Title: DNA repair protein RAD51 homolog 2 (RAD51B), Homo sapiens [O15315]

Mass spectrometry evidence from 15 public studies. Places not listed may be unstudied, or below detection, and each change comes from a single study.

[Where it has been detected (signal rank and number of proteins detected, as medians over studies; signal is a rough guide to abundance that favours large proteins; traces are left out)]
ovarian carcinoma [#1900 of 4400 (1 study)]
U1 cells (Homo sapiens with Human immunodeficiency virus 1) [#3400 of 6400 (1 study)]
SW480 cells [#5700 of 8500 (1 study)]
U2OS cells [#5800 of 8700 (1 study)]
trophectoderm-like cells [#5900 of 8600 (1 study)]
SK-MEL-28 cells [#7400 of 11000 (1 study)]

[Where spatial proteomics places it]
cytosol, including cytoskeleton (UniProt gives nucleus) [HCC827 cells, NCI-H322 cells, U251 cells]

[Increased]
day 2 vs day 0 of neuronal differentiation — H9 human embryonic stem cells differentiating into induced neurons by NGN2 induction — 1.4× (n=2)
day 4 vs day 0 of neuronal differentiation — H9 human embryonic stem cells differentiating into induced neurons by NGN2 induction — 1.5× (n=2)
day 6 vs day 0 of neuronal differentiation — H9 human embryonic stem cells differentiating into induced neurons by NGN2 induction — 1.4× (n=2)
day 8 vs day 0 of neuronal differentiation — H9 human embryonic stem cells differentiating into induced neurons by NGN2 induction — 1.5× (n=2)
large cell carcinoma vs adenocarcinoma — early-stage non-small cell lung cancer tumours — 1.3× (n=22)

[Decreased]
Torin plus ATR inhibitor vs Torin alone — cultured human cells (FamC set) — 1.3× (n=4)
YRDC knockdown vs control knockdown, both in high threonine medium — human GSC456 glioblastoma stem cells — 1.5× (n=4)
replicative senescent vs proliferative, both ATP-supplemented — NP-40-insoluble fraction of human IMR90 lung fibroblasts — 1.8× (n=4)
DMAG-17 (3 days) vs untreated — proliferative early-passage human IMR90 lung fibroblasts — quantified only in untreated (n=3)
serum starvation (0.01% FBS, 1 day) vs complete medium — proliferative early-passage human IMR90 lung fibroblasts — quantified only in untreated (n=3)
iPSC-derived endothelial cells (day 21) vs undifferentiated iPSCs — human iPSC-derived endothelial cells vs human induced pluripotent stem cells — quantified only in iPSC (n=3)
WEHI-092 (6 h) vs DMSO — human MDA-MB-231 breast cancer cells — 2.2× (n=5)
differentiation for 10 days vs undifferentiated, wild type — human SH-SY5Y neuroblastoma cells — 2× (n=3)
prostratin vs untreated — human U1 promonocytic cells latently infected with HIV-1 — 2.4× (n=3)
DON vs untreated — human U1 promonocytic cells latently infected with HIV-1 — 2.2× (n=3)
DON plus prostratin vs untreated — human U1 promonocytic cells latently infected with HIV-1 — 3× (n=3)